Arabidopsis thaliana Replication factor C subunit 1 (RFC1)

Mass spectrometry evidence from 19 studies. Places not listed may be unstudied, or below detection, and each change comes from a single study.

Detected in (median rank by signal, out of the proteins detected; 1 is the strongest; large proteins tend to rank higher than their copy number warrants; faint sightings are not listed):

* whole plant | rank 2600 of 10000 (1 study)
* cell suspension culture | rank 1900 of 4800 (1 study)
* cultured cells | rank 2000 of 5100 (2 studies, 1800 to 2200)
* seedling | rank 2200 of 5400 (4 studies, 1100 to 4200)
* root | rank 3100 of 7100 (4 studies, 3000 to 3400)
* seed | rank 4000 of 7800 (1 study)

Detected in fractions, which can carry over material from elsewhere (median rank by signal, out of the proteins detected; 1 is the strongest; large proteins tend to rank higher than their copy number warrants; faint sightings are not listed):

* leaf, cell wall | rank 630 of 2300 (1 study)
* seed, polysomes | rank 1300 of 5300 (1 study)

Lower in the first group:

* imbibed (48 h) vs after-ripened seeds, monosomal fraction, in seeds of Arabidopsis thaliana accession Cvi-0: 2.3-fold (n=3)
* Cvi-0 vs Col-0, imbibed seeds, monosomal fraction, in seeds of Arabidopsis thaliana accession Cvi-0 vs seeds of Arabidopsis thaliana accession Col-0: 4.3-fold (n=3)
* 24 h white light vs 0 h (etiolated), in whole seedlings of Arabidopsis thaliana Col-0 grown 3 days in the dark: 1.8-fold (n=3)
* 72 h white light vs 0 h (etiolated), in whole seedlings of Arabidopsis thaliana Col-0 grown 3 days in the dark: 2.5-fold (n=3)
* bpg2-2 mutant vs wild type, in 3-day-old Arabidopsis thaliana seedlings: 45-fold (n=3)
* heterozygous uS10c deletion vs wild type, in 3-day-old Arabidopsis thaliana seedlings: 76-fold (n=3)
* bpg2 mutant with heterozygous uS10c deletion vs wild type, in 3-day-old Arabidopsis thaliana seedlings: 17-fold (n=3)
* nitrogen starvation vs control with nitrogen, in atg5 knockout, in Arabidopsis thaliana plants: 3.8-fold (n=4)
* nitrogen starvation vs control with nitrogen, in atg7 knockout, in Arabidopsis thaliana plants: 4.1-fold (n=4)

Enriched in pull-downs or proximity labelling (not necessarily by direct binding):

* ACINUS-TurboID vs TurboID-YFP control, in streptavidin pull-downs from 10-day-old Arabidopsis thaliana seedlings: quantified only in ACINUS-TurboID (n=3)
* ACINUSΔRSB-TurboID vs TurboID-YFP control, in streptavidin pull-downs from 10-day-old Arabidopsis thaliana seedlings: quantified only in ACINUS ΔRSB-TurboID (n=3)
* PININ-TurboID vs TurboID-YFP control, in streptavidin pull-downs from 10-day-old Arabidopsis thaliana seedlings: quantified only in PININ-TurboID (n=3)
* histone H2B-TurboID pull-down vs nuclear TurboID-YFP control, in biotin-labelled streptavidin pull-downs from transgenic Arabidopsis thaliana seedlings expressing nuclear TurboID-YFP: 3.8-fold (n=3)